**Citrobacter rodentium Putative exported protein (ROD_p2261)**

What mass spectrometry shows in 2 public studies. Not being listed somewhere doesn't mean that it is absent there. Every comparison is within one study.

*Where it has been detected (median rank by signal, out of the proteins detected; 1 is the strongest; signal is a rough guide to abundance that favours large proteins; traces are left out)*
colon epithelium (Mus musculus with Citrobacter rodentium)	#4300 of 6300 (1 study)

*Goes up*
wild-type C. rodentium-attached cells (6 dpi) vs uninfected — EpCAM+ colonic epithelial cells sorted from distal colon of C57BL/6 mice — 17-fold (n=3)
CRM12 C. rodentium-attached cells (6 dpi) vs uninfected — EpCAM+ colonic epithelial cells sorted from distal colon of C57BL/6 mice — 6.1-fold (n=3)
C. rodentium-attached vs non-attached cells, wild-type infection at 6 dpi — EpCAM+ colonic epithelial cells sorted from distal colon of C57BL/6 mice — 9.2-fold (n=3)
C. rodentium-attached vs non-attached cells, CRM12 infection at 6 dpi — EpCAM+ colonic epithelial cells sorted from distal colon of C57BL/6 mice — 4-fold (n=3)